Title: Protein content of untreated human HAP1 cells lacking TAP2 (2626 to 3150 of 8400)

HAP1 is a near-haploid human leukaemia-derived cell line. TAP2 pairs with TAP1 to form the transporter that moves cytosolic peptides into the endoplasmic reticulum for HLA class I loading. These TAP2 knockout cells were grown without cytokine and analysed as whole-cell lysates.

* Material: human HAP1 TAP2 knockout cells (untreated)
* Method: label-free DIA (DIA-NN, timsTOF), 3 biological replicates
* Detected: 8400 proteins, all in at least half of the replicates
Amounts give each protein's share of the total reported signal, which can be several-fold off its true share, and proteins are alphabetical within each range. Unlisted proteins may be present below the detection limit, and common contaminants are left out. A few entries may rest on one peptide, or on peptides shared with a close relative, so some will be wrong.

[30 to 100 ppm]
Putative protein-lysine deacylase ABHD14B (ABHD14B); BRISC complex subunit Abraxas 2 (ABRAXAS2); Golgi resident protein GCP60 (ACBD3); Acyl-coenzyme A thioesterase 13 (ACOT13); Acyl-coenzyme A thioesterase 8 (ACOT8); Long-chain-fatty-acid--CoA ligase 4 (ACSL4); Acetyl-coenzyme A synthetase 2-like, mitochondrial (ACSS1); Actin-related protein 10 (ACTR10); Activin receptor type-1 (ACVR1); Disintegrin and metalloproteinase domain-containing protein 10 (ADAM10).
Beta-adducin (ADD2); Gamma-adducin (ADD3); Afadin (AFDN); ATPase family gene 2 protein homolog B (AFG2B); Type-1 angiotensin II receptor-associated protein (AGTRAP); Ferroptosis suppressor protein 1 (AIFM2); A-kinase anchor protein 11 (AKAP11); A-kinase anchor protein 8-like (AKAP8L); Proline-rich AKT1 substrate 1 (AKT1S1); Chitobiosyldiphosphodolichol beta-mannosyltransferase (ALG1).
Dolichyl-phosphate beta-glucosyltransferase (ALG5); Alkaline phosphatase, tissue-nonspecific isozyme (ALPL); Anaphase-promoting complex subunit 1 (ANAPC1); Anaphase-promoting complex subunit 4 (ANAPC4); Rabankyrin-5 (ANKFY1); AP-1 complex subunit gamma-like 2 (AP1G2); AP-3 complex subunit sigma-1 (AP3S1); Adenomatous polyposis coli protein (APC); Rho GTPase-activating protein 17 (ARHGAP17); Rho guanine nucleotide exchange factor 2 (ARHGEF2).
AT-rich interactive domain-containing protein 3B (ARID3B); E3 ubiquitin-protein ligase ARIH1 (ARIH1); Armadillo repeat-containing X-linked protein 3 (ARMCX3); cAMP-regulated phosphoprotein 19 (ARPP19); Arsenite methyltransferase (AS3MT); Activating signal cointegrator 1 complex subunit 3 (ASCC3); Set1/Ash2 histone methyltransferase complex subunit ASH2 (ASH2L); Aspartyl/asparaginyl beta-hydroxylase (ASPH); Argininosuccinate synthase (ASS1); Ubiquitin-like modifier-activating enzyme ATG7 (ATG7).
Plasma membrane calcium-transporting ATPase 1 (ATP2B1); ATP synthase F(0) complex subunit k, mitochondrial (ATP5MK); Renin receptor (ATP6AP2); ATR-interacting protein (ATRIP); Lipid droplet-regulating VLDL assembly factor AUP1 (AUP1); BPTF-associated chromatin complex component 1 (BACC1); D-beta-hydroxybutyrate dehydrogenase, mitochondrial (BDH1); Dual E2 ubiquitin-conjugating enzyme/E3 ubiquitin-protein ligase BIRC6 (BIRC6); 3'(2'),5'-bisphosphate nucleotidase 1 (BPNT1); Integrator complex assembly factor BRAT1 (BRAT1).
Bromodomain-containing protein 1 (BRD1); Bromodomain-containing protein 3 (BRD3); BUD13 homolog (BUD13); Uncharacterized protein C15orf39 (C15orf39); UPF0690 protein C1orf52 (C1orf52); Ashwin (C2orf49); Splicing factor C9orf78 (C9orf78); Probable cysteine--tRNA ligase, mitochondrial (CARS2); Caspase-8 (CASP8); E3 ubiquitin-protein ligase Hakai (CBLL1).
Coiled-coil domain-containing protein 12 (CCDC12); Mitochondrial potassium channel (CCDC51); Thyroid transcription factor 1-associated protein 26 (CCDC59); G1/S-specific cyclin-D2 (CCND2); Cyclin-H (CCNH); CD276 antigen (CD276); Complement decay-accelerating factor (CD55); Cell division cycle protein 16 homolog (CDC16); Cell division cycle protein 23 homolog (CDC23); Cell division cycle protein 27 homolog (CDC27).
CDP-diacylglycerol--inositol 3-phosphatidyltransferase (CDIPT); Centromere-associated protein E (CENPE); Cilia- and flagella-associated protein 298 (CFAP298); Cilia- and flagella-associated protein 97 (CFAP97); Chromosome alignment-maintaining phosphoprotein 1 (CHAMP1); MICOS complex subunit MIC25 (CHCHD6); Chromodomain-helicase-DNA-binding protein 1-like (CHD1L); Chitinase domain-containing protein 1 (CHID1); Rab proteins geranylgeranyltransferase component A 1 (CHM); Charged multivesicular body protein 1a (CHMP1A).
Charged multivesicular body protein 1b (CHMP1B); Charged multivesicular body protein 7 (CHMP7); Calcineurin B homologous protein 1 (CHP1); Chromatin accessibility complex protein 1 (CHRAC1); Chromatin target of PRMT1 protein (CHTOP); Cytosolic iron-sulfur assembly component 2B (CIAO2B); Citron Rho-interacting kinase (CIT); CAP-Gly domain-containing linker protein 1 (CLIP1); Cytochrome c oxidase assembly factor 7 (COA7); Bifunctional coenzyme A synthase (COASY).
Conserved oligomeric Golgi complex subunit 7 (COG7); COMM domain-containing protein 4 (COMMD4); Catechol O-methyltransferase (COMT); Coatomer subunit gamma-2 (COPG2); Coronin-1A (CORO1A); Cytochrome c oxidase subunit 6C (COX6C); Cytochrome c oxidase subunit 7A2, mitochondrial (COX7A2); Cleavage and polyadenylation specificity factor subunit 4 (CPSF4); Cellular retinoic acid-binding protein 1 (CRABP1); CREB-binding protein (CREBBP).
Protein disulfide isomerase CRELD2 (CRELD2); Ketimine reductase mu-crystallin (CRYM); Casein kinase II subunit alpha' (CSNK2A2); Cysteine and glycine-rich protein 2 (CSRP2); CTD small phosphatase-like protein 2 (CTDSPL2); Catenin beta-1 (CTNNB1); Dipeptidyl peptidase 1 (CTSC); Cullin-4A (CUL4A); Copper homeostasis protein cutC homolog (CUTC); Pre-mRNA-splicing factor CWC22 homolog (CWC22).
CWF19-like protein 2 (CWF19L2); Coxsackievirus and adenovirus receptor (CXADR); CXXC-type zinc finger protein 1 (CXXC1); Dachshund homolog 1 (DACH1); Lariat debranching enzyme (DBR1); Dephospho-CoA kinase domain-containing protein (DCAKD); Deoxycytidylate deaminase (DCTD); Dynactin subunit 3 (DCTN3); Dynactin subunit 5 (DCTN5); N(G),N(G)-dimethylarginine dimethylaminohydrolase 1 (DDAH1).
Probable ATP-dependent RNA helicase DDX52 (DDX52); Deoxyguanosine kinase, mitochondrial (DGUOK); 2-oxoadipate dehydrogenase complex component E1 (DHTKD1); Pre-mRNA-splicing factor ATP-dependent RNA helicase PRP16 (DHX38); Protein diaphanous homolog 2 (DIAPH2); Disks large homolog 3 (DLG3); Dynein axonemal assembly factor 10 (DNAAF10); 5-hydroxymethyl-dUMP N-hydrolase (DNPH1); Dolichol-phosphate mannosyltransferase subunit 3 (DPM3); Dipeptidyl peptidase 2 (DPP7).
Dihydropyrimidinase-related protein 4 (DPYSL4); Dr1-associated corepressor (DRAP1); Denticleless protein homolog (DTL); Segment polarity protein dishevelled homolog DVL-2 (DVL2); Nondiscriminating glutamyl-tRNA synthetase EARS2, mitochondrial (EARS2); Enoyl-CoA delta isomerase 2 (ECI2); Polycomb protein EED (EED); Histone-lysine N-methyltransferase EHMT1 (EHMT1); Histone-lysine N-methyltransferase EHMT2 (EHMT2); ETS-related transcription factor Elf-2 (ELF2).
GTPase Era, mitochondrial (ERAL1); ETS domain-containing transcription factor ERF (ERF); Endoplasmic reticulum-Golgi intermediate compartment protein 2 (ERGIC2); ESF1 homolog (ESF1); Extended synaptotagmin-2 (ESYT2); Exocyst complex component 4 (EXOC4); Acyl-CoA (8-3)-desaturase (FADS1); Oxaloacetate tautomerase FAHD2A, mitochondrial (FAHD2A); Protein FAM136A (FAM136A); Protein FAM3C (FAM3C).
Protein FAM98A (FAM98A); Fatty acyl-CoA reductase 1 (FAR1); rRNA-processing protein FCF1 homolog (FCF1); Ferrochelatase, mitochondrial (FECH); Peptidyl-prolyl cis-trans isomerase FKBP11 (FKBP11); Forkhead box protein K2 (FOXK2); Protein FRG1 (FRG1); Protein furry homolog-like (FRYL); Galactose mutarotase (GALM); Glucose-induced degradation protein 8 homolog (GID8).
Glycerol kinase (GK); Beta-galactosidase (GLB1); Glutamine synthetase (GLUL); Glia maturation factor beta (GMFB); Geminin (GMNN); Mannose-1-phosphate guanylyltransferase regulatory subunit alpha (GMPPA); Guanine nucleotide-binding protein G(i) subunit alpha-1 (GNAI1); Guanine nucleotide-binding protein G(q) subunit alpha (GNAQ); Guanine nucleotide-binding protein subunit beta-like protein 1 (GNB1L); Guanine nucleotide-binding protein-like 3-like protein (GNL3L).
Golgin subfamily B member 1 (GOLGB1); Vesicle transport protein GOT1B (GOLT1B); Golgi-associated PDZ and coiled-coil motif-containing protein (GOPC); Golgi SNAP receptor complex member 1 (GOSR1); Neuronal membrane glycoprotein M6-a (GPM6A); GPN-loop GTPase 3 (GPN3); Alanine aminotransferase 2 (GPT2); Glutathione S-transferase A4 (GSTA4); Transcription initiation factor IIB (GTF2B); General transcription factor 3C polypeptide 2 (GTF3C2).
General transcription factor 3C polypeptide 5 (GTF3C5); Translation factor GUF1, mitochondrial (GUF1); HAUS augmin-like complex subunit 6 (HAUS6); HEAT repeat-containing protein 3 (HEATR3); Protein HGH1 homolog (HGH1); 3-hydroxyisobutyrate dehydrogenase, mitochondrial (HIBADH); Protein Hikeshi (HIKESHI); Holliday junction recognition protein (HJURP); HLA class I histocompatibility antigen, A alpha chain (HLA-A); High mobility group protein HMGI-C (HMGA2).
Heterogeneous nuclear ribonucleoprotein L-like (HNRNPLL); Hippocalcin-like protein 1 (HPCAL1); Inactive hydroxysteroid dehydrogenase-like protein 1 (HSDL1); Heat shock factor protein 1 (HSF1); Putative heat shock protein HSP 90-beta 4 (HSP90AB4P); Heat shock 70 kDa protein 1-like (HSPA1L); Insulin-like growth factor-binding protein 2 (IGFBP2); Phosphatidylinositol 3,4,5-trisphosphate 5-phosphatase 2 (INPPL1); Integrator complex subunit 12 (INTS12); Integrator complex subunit 13 (INTS13).
Importin-9 (IPO9); Interferon regulatory factor 3 (IRF3); T-cell immunomodulatory protein (ITFG1); Integrin alpha-2 (ITGA2); Integrin alpha-V (ITGAV); Integral membrane protein 2B (ITM2B); Junctional adhesion molecule C (JAM3); Katanin p60 ATPase-containing subunit A1 (KATNA1); Lysine-specific demethylase 2A (KDM2A); Uncharacterized protein KIAA1143 (KIAA1143).
Kinesin-like protein KIF18B (KIF18B); Kinesin-like protein KIF20B (KIF20B); Kinesin-like protein KIFC1 (KIFC1); Kelch-like protein 13 (KLHL13); Histone-lysine N-methyltransferase 2A (KMT2A); Lysine-rich nucleolar protein 1 (KNOP1); Small kinetochore-associated protein (KNSTRN); Kinetochore-associated protein 1 (KNTC1); Trans-3-hydroxy-L-proline dehydratase (L3HYPDH); Lysocardiolipin acyltransferase 1 (LCLAT1).
Leucine carboxyl methyltransferase 1 (LCMT1); Lon protease homolog 2, peroxisomal (LONP2); Volume-regulated anion channel subunit LRRC8D (LRRC8D); Leucine-rich repeat and WD repeat-containing protein 1 (LRWD1); Lipolysis-stimulated lipoprotein receptor (LSR); Complex III assembly factor LYRM7 (LYRM7); Mitotic spindle assembly checkpoint protein MAD1 (MAD1L1); m-AAA protease-interacting protein 1, mitochondrial (MAIP1); Microtubule-associated protein 1S (MAP1S); Mitogen-activated protein kinase kinase kinase 7 (MAP3K7).
Mitogen-activated protein kinase 3 (MAPK3); Methyl-CpG-binding protein 2 (MECP2); Mediator of RNA polymerase II transcription subunit 16 (MED16); Mediator of RNA polymerase II transcription subunit 20 (MED20); Mediator of RNA polymerase II transcription subunit 24 (MED24); Mediator of RNA polymerase II transcription subunit 6 (MED6); Methionine aminopeptidase 2 (METAP2); RNA N(6)-adenosine-methyltransferase METTL16 (METTL16); rRNA N(6)-adenosine-methyltransferase METTL5 (METTL5); Alpha-1,6-mannosyl-glycoprotein 2-beta-N-acetylglucosaminyltransferase (MGAT2).
Mid1-interacting protein 1 (MID1IP1); Mitochondrial intermediate peptidase (MIPEP); Protein MIX23 (MIX23); E3 ubiquitin-protein ligase makorin-2 (MKRN2); Myeloid leukemia factor 2 (MLF2); DNA mismatch repair protein Mlh1 (MLH1); Mortality factor 4-like protein 1 (MORF4L1); Mannose-6-phosphate isomerase (MPI); Myosin phosphatase Rho-interacting protein (MPRIP); rRNA methyltransferase 1, mitochondrial (MRM1).
Large ribosomal subunit protein uL11m (MRPL11); Large ribosomal subunit protein uL14m (MRPL14); Large ribosomal subunit protein uL15m (MRPL15); Large ribosomal subunit protein mL40 (MRPL40); Large ribosomal subunit protein mL62 (MRPL58); Small ribosomal subunit protein uS15m (MRPS15); Large ribosomal subunit protein mL66 (MRPS18A); Small ribosomal subunit protein mS40 (MRPS18B); Small ribosomal subunit protein mS26 (MRPS26); Small ribosomal subunit protein uS5m (MRPS5).
Small ribosomal subunit protein bS6m (MRPS6); DNA mismatch repair protein Msh3 (MSH3); Methylsterol monooxygenase 1 (MSMO1); Protein misato homolog 1 (MSTO1); Mitochondrial amidoxime-reducing component 1 (MTARC1); Unconventional myosin-Va (MYO5A); Myelin transcription factor 1-like protein (MYT1L); Nucleus accumbens-associated protein 1 (NACC1); N-acetyl-D-glucosamine kinase (NAGK); Nibrin (NBN).
Condensin-2 complex subunit D3 (NCAPD3); Condensin-2 complex subunit G2 (NCAPG2); Nuclear cap-binding protein subunit 2 (NCBP2); Neurochondrin (NCDN); Cytoplasmic protein NCK2 (NCK2); Kinetochore protein NDC80 homolog (NDC80); Protein NDRG2 (NDRG2); NADH dehydrogenase [ubiquinone] 1 alpha subcomplex subunit 6 (NDUFA6); NADH dehydrogenase [ubiquinone] 1 alpha subcomplex assembly factor 3 (NDUFAF3); NADH dehydrogenase [ubiquinone] 1 alpha subcomplex assembly factor 4 (NDUFAF4).
Protein arginine methyltransferase NDUFAF7, mitochondrial (NDUFAF7); Adaptin ear-binding coat-associated protein 1 (NECAP1); Adaptin ear-binding coat-associated protein 2 (NECAP2); Negative elongation factor A (NELFA); Negative elongation factor E (NELFE); Neurofibromin (NF1); Neuroguidin (NGDN); Protein Niban 2 (NIBAN2); H/ACA ribonucleoprotein complex subunit 3 (NOP10); Nitric oxide synthase-interacting protein (NOSIP).
Nuclear respiratory factor 1 (NRF1); Histone-lysine N-methyltransferase NSD2 (NSD2); Non-structural maintenance of chromosomes element 1 homolog (NSMCE1); Non-structural maintenance of chromosomes element 4 homolog A (NSMCE4A); 28S rRNA (cytosine-C(5))-methyltransferase (NSUN5); Cytosolic purine 5'-nucleotidase (NT5C2); 5'-nucleotidase domain-containing protein 1 (NT5DC1); Endonuclease III-like protein 1 (NTHL1); NAD-capped RNA hydrolase NUDT12 (NUDT12); Diphosphoinositol polyphosphate phosphohydrolase 1 (NUDT3).
FMR1-interacting protein NUFIP1 (NUFIP1); Nuclear valosin-containing protein-like (NVL); ORC ubiquitin ligase 1 (OBI1); Obscurin-like protein 1 (OBSL1); Overexpressed in colon carcinoma 1 protein (OCC1); OCIA domain-containing protein 2 (OCIAD2); Opioid growth factor receptor (OGFR); Origin recognition complex subunit 3 (ORC3); Origin recognition complex subunit 5 (ORC5); tRNA N6-adenosine threonylcarbamoyltransferase (OSGEP).
Mitochondrial inner membrane protein OXA1L (OXA1L); Prolyl 3-hydroxylase 1 (P3H1); Phosphofurin acidic cluster sorting protein 1 (PACS1); Protein kinase C and casein kinase substrate in neurons protein 3 (PACSIN3); RNA polymerase II-associated factor 1 homolog (PAF1); 4'-phosphopantetheine phosphatase (PANK4); Bifunctional 3'-phosphoadenosine 5'-phosphosulfate synthase 2 (PAPSS2); Poly [ADP-ribose] polymerase 2 (PARP2); Protein mono-ADP-ribosyltransferase PARP4 (PARP4); PAX3- and PAX7-binding protein 1 (PAXBP1).
mRNA (2'-O-methyladenosine-N(6)-)-methyltransferase (PCIF1); Pericentriolar material 1 protein (PCM1); Choline-phosphate cytidylyltransferase A (PCYT1A); Programmed cell death protein 2 (PDCD2); Programmed cell death protein 2-like (PDCD2L); Programmed cell death protein 4 (PDCD4); Phosducin-like protein (PDCL); Pyruvate dehydrogenase phosphatase regulatory subunit, mitochondrial (PDPR); Astrocytic phosphoprotein PEA-15 (PEA15); Peroxisomal membrane protein PEX14 (PEX14).
Histone lysine demethylase PHF8 (PHF8); Phosphorylase b kinase regulatory subunit alpha, liver isoform (PHKA2); Phosphorylase b kinase regulatory subunit beta (PHKB); GPI-anchor transamidase (PIGK); GPI-anchor transamidase component PIGT (PIGT); GPI-anchor transamidase component PIGU (PIGU); Phosphoinositide 3-kinase regulatory subunit 4 (PIK3R4); Platelet-activating factor acetylhydrolase (PLA2G7); Inactive phospholipase C-like protein 2 (PLCL2); Pleckstrin homology domain-containing family F member 2 (PLEKHF2).
Procollagen-lysine,2-oxoglutarate 5-dioxygenase 2 (PLOD2); Protein PML (PML); Protein O-glucosyltransferase 2 (POGLUT2); DNA-directed RNA polymerases I and III subunit RPAC2 (POLR1D); DNA-directed RNA polymerase I subunit RPA34 (POLR1G); DNA-directed RNA polymerase II subunit RPB3 (POLR2C); DNA-directed RNA polymerase III subunit RPC1 (POLR3A); DNA-directed RNA polymerase III subunit RPC4 (POLR3D); DNA-directed RNA polymerase III subunit RPC6 (POLR3F); Peptidyl-prolyl cis-trans isomerase G (PPIG).
Peptidyl-prolyl cis-trans isomerase-like 4 (PPIL4); Protein phosphatase 1A (PPM1A); Protein phosphatase 1B (PPM1B); Protein phosphatase 1 regulatory subunit 14B (PPP1R14B); Serine/threonine-protein phosphatase 2A catalytic subunit beta isoform (PPP2CB); Serine/threonine-protein phosphatase 2A 56 kDa regulatory subunit epsilon isoform (PPP2R5E); Palmitoyl-protein thioesterase 1 (PPT1); Lysosomal thioesterase PPT2 (PPT2); DNA primase large subunit (PRIM2); 5'-AMP-activated protein kinase catalytic subunit alpha-1 (PRKAA1).
Protein kinase C delta type (PRKCD); Pre-mRNA-splicing factor 38B (PRPF38B); Protein PRRC2A (PRRC2A); Phosphoribosyltransferase domain-containing protein 1 (PRTFDC1); Presenilin-1 (PSEN1); Pentatricopeptide repeat-containing protein 1, mitochondrial (PTCD1); Prostaglandin E synthase 2 (PTGES2); Tyrosine-protein phosphatase non-receptor type 1 (PTPN1); Receptor-type tyrosine-protein phosphatase F (PTPRF); Partner of Y14 and mago (PYM1).
Dihydropteridine reductase (QDPR); R3H and coiled-coil domain-containing protein 1 (R3HCC1); Ras-related protein Rab-31 (RAB31); Ras-related protein Rab-5A (RAB5A); Prenylated Rab acceptor protein 1 (RABAC1); Rab-like protein 3 (RABL3); Ankycorbin (RAI14); Ran-binding protein 6 (RANBP6); Rap1 GTPase-GDP dissociation stimulator 1 (RAP1GDS1); RNA-binding protein 5 (RBM5).
RNA-binding protein 6 (RBM6); RNA binding motif protein, X-linked-like-1 (RBMXL1); Retinol-binding protein 1 (RBP1); Receptor expression-enhancing protein 5 (REEP5); Receptor expression-enhancing protein 6 (REEP6); Transcription factor p65 (RELA); RNA exonuclease 4 (REXO4); RanBP2-like and GRIP domain-containing protein 4 (RGPD4); Rho-related GTP-binding protein RhoG (RHOG); Serine/threonine-protein kinase RIO2 (RIOK2).
Ribosomal oxygenase 2 (RIOX2); Regulator of microtubule dynamics protein 1 (RMDN1); RecQ-mediated genome instability protein 1 (RMI1); E3 ubiquitin-protein ligase RNF126 (RNF126); E3 ubiquitin-protein ligase RING2 (RNF2); RING-box protein 2 (RNF7); mRNA-capping enzyme (RNGTT); Roundabout homolog 1 (ROBO1); RNA polymerase II-associated protein 3 (RPAP3); Ribulose-phosphate 3-epimerase (RPE).
Regulatory-associated protein of mTOR (RPTOR); Ras suppressor protein 1 (RSU1); RNA 3'-terminal phosphate cyclase (RTCA); RUS family member 1 (RUSF1); SAP30-binding protein (SAP30BP); SR-related and CTD-associated factor 4 (SCAF4); Sex comb on midleg-like protein 2 (SCML2); Protein SCO2 homolog, mitochondrial (SCO2); SCY1-like protein 2 (SCYL2); Splicing regulator SDE2 (SDE2).
45 kDa calcium-binding protein (SDF4); Sentrin-specific protease 3 (SENP3); Actin-histidine N-methyltransferase (SETD3); SH3 domain-binding protein 4 (SH3BP4); Solute carrier family 12 member 2 (SLC12A2); Monocarboxylate transporter 4 (SLC16A3); Mitochondrial glutamate carrier 1 (SLC25A22); Mitochondrial adenyl nucleotide antiporter SLC25A24 (SLC25A24); Kidney mitochondrial carrier protein 1 (SLC25A30); Zinc transporter ZIP10 (SLC39A10).
Metal cation symporter ZIP14 (SLC39A14); Choline transporter-like protein 1 (SLC44A1); SWI/SNF-related matrix-associated actin-dependent regulator of chromatin subfamily A containing DEAD/H box 1 (SMARCAD1); SWI/SNF-related matrix-associated actin-dependent regulator of chromatin subfamily D member 2 (SMARCD2); Histone-lysine N-methyltransferase SMYD3 (SMYD3); Synaptosomal-associated protein 23 (SNAP23); Synaptosomal-associated protein 29 (SNAP29); U4/U6.U5 small nuclear ribonucleoprotein 27 kDa protein (SNRNP27); Small nuclear ribonucleoprotein E (SNRPE); Snurportin-1 (SNUPN).
Sorting nexin-4 (SNX4); Vinexin (SORBS3); Kunitz-type protease inhibitor 1 (SPINT1); Signal peptide peptidase-like 2A (SPPL2A); Spectrin beta chain, non-erythrocytic 2 (SPTBN2); Protein SPT2 homolog (SPTY2D1); SRSF protein kinase 2 (SRPK2); Serine/threonine-protein kinase 4 (STK4); Striatin (STRN); Syntaxin-12 (STX12).
Inactive C-alpha-formylglycine-generating enzyme 2 (SUMF2); SUN domain-containing protein 2 (SUN2); ATP-dependent RNA helicase SUPV3L1, mitochondrial (SUPV3L1); Synaptogyrin-2 (SYNGR2); TGF-beta-activated kinase 1 and MAP3K7-binding protein 1 (TAB1); Protein TASOR (TASOR); TBC1 domain family member 5 (TBC1D5); Tubulin-specific chaperone E (TBCE); Transcription elongation factor A protein-like 4 (TCEAL4); Ribosome quality control complex subunit TCF25 (TCF25).
Transcription factor AP-2 gamma (TFAP2C); Dimethyladenosine transferase 2, mitochondrial (TFB2M); Transforming growth factor beta-1 proprotein (TGFB1); THAP domain-containing protein 11 (THAP11); THO complex subunit 5 (THOC5); Tight junction protein 1 (TJP1); Tight junction protein 2 (TJP2); Thymidine kinase, cytosolic (TK1); Serine/threonine-protein kinase tousled-like 2 (TLK2); Transmembrane 9 superfamily member 4 (TM9SF4).
Translation machinery-associated protein 16 (TMA16); Calcium load-activated calcium channel (TMCO1); Transmembrane emp24 domain-containing protein 3 (TMED3); Transmembrane emp24 domain-containing protein 7 (TMED7); Transmembrane protein 106B (TMEM106B); Transmembrane protein 263 (TMEM263); Protein O-mannosyl-transferase TMTC3 (TMTC3); DNA topoisomerase 2-binding protein 1 (TOPBP1); Tropomyosin beta chain (TPM2); E3 ubiquitin-protein ligase TRIM22 (TRIM22).
Transcription intermediary factor 1-alpha (TRIM24); Tripartite motif-containing protein 5 (TRIM5); Thyroid receptor-interacting protein 6 (TRIP6); Telomerase RNA component interacting RNase (TRIR); tRNA (uracil-5-)-methyltransferase homolog A (TRMT2A); tRNA (adenine(58)-N(1))-methyltransferase non-catalytic subunit TRM6 (TRMT6); Transformation/transcription domain-associated protein (TRRAP); Tuberin (TSC2); tRNA-splicing endonuclease subunit Sen34 (TSEN34); Translin-associated protein X (TSNAX).
Tetratricopeptide repeat protein 27 (TTC27); Tetratricopeptide repeat protein 4 (TTC4); Transcription termination factor 2 (TTF2); Titin (TTN); Twinfilin-2 (TWF2); Thioredoxin-like protein 4A (TXNL4A); Ubiquitin-associated protein 2 (UBAP2); Ubiquitin-conjugating enzyme E2 H (UBE2H); Ubiquitin-like domain-containing CTD phosphatase 1 (UBLCP1); UBX domain-containing protein 6 (UBXN6).
Serine/threonine-protein kinase ULK3 (ULK3); Ubiquitin carboxyl-terminal hydrolase 15 (USP15); Ubiquitin carboxyl-terminal hydrolase 46 (USP46); Ubiquitin carboxyl-terminal hydrolase 47 (USP47); Ubiquitin carboxyl-terminal hydrolase 8 (USP8); Ubiquitin carboxyl-terminal hydrolase 9Y (USP9Y); Protein VAC14 homolog (VAC14); Vasodilator-stimulated phosphoprotein (VASP); Spermatogenesis-defective protein 39 homolog (VIPAS39); Intermembrane lipid transfer protein VPS13C (VPS13C).
Vacuolar protein sorting-associated protein 33B (VPS33B); Syndetin (VPS50); Vacuolar protein sorting-associated protein 51 homolog (VPS51); WASH complex subunit 3 (WASHC3); WASH complex subunit 5 (WASHC5); WD repeat and FYVE domain-containing protein 1 (WDFY1); WD repeat-containing protein 44 (WDR44); WD repeat-containing protein 48 (WDR48); tRNA (34-2'-O)-methyltransferase regulator WDR6 (WDR6); Serine/threonine-protein kinase WNK1 (WNK1).
Pre-mRNA-splicing regulator WTAP (WTAP); E3 ubiquitin-protein ligase XIAP (XIAP); 5'-3' exoribonuclease 1 (XRN1); 3'-5' RNA helicase YTHDC2 (YTHDC2); YTH domain-containing family protein 1 (YTHDF1); Transcriptional repressor protein YY1 (YY1); E3 SUMO-protein ligase ZBED1 (ZBED1); Zinc finger CCCH domain-containing protein 13 (ZC3H13); Zinc finger CCCH domain-containing protein 18 (ZC3H18); Zinc finger CCCH domain-containing protein 7B (ZC3H7B).
Zinc finger MYM-type protein 2 (ZMYM2); Cytoplasmic 60S subunit biogenesis factor ZNF622 (ZNF622); Zinc finger protein 706 (ZNF706); Protein ZNRD2 (ZNRD2); Centromere/kinetochore protein zw10 homolog (ZW10).